## Macaca mulatta PTGES2 (Prostaglandin E synthase 2)

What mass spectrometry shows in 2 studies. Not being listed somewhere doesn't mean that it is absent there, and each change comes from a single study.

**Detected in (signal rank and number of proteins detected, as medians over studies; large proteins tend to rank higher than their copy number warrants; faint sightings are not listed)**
  entorhinal cortex  no. 370 of 1300 (1 study)
  adrenal gland  no. 1300 of 7100 (1 study)
  heart  no. 920 of 3300 (1 study)
  primary visual cortex  no. 600 of 1200 (1 study)
  kidney  no. 1500 of 5900 (1 study)
  duodenum  no. 1600 of 5900 (1 study)
  dorsolateral prefrontal cortex  no. 710 of 1100 (1 study)
  hippocampus  no. 1700 of 5800 (1 study)
  superior temporal gyrus  no. 1700 of 6000 (1 study)
  pituitary gland  no. 2000 of 7200 (1 study)
  skeletal muscle  no. 1200 of 2000 (1 study)
  frontal pole  no. 2100 of 6000 (1 study)
  supramarginal gyrus  no. 2100 of 6200 (1 study)
  ileocecum  no. 2200 of 5300 (1 study)
  hypothalamus  no. 2500 of 6100 (1 study)
  liver  no. 2300 of 4900 (1 study)
  fallopian tube  no. 2800 of 6400 (1 study)
  pancreas  no. 2600 of 5300 (1 study)
  stomach  no. 2900 of 6600 (1 study)
  facial skin  no. 2100 of 3400 (1 study)
  thymus  no. 3200 of 6800 (1 study)
  thyroid gland  no. 2800 of 5000 (1 study)
  uterus  no. 2800 of 4800 (1 study)
  skin of back  no. 3000 of 5300 (1 study)
  lung  no. 4100 of 6200 (1 study)